**Oryza sativa OSJNBb0043C10.11 – 40S ribosomal protein S17**

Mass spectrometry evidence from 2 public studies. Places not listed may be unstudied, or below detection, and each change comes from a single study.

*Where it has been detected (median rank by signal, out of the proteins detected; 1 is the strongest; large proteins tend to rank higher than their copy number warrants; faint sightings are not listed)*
- seed — rank 1900 of 6000 (1 study)
- leaf — rank 4200 of 7500 (1 study)

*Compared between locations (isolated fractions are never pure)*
- Oryza sativa; seed vs leaf: 7.2x higher (n=3)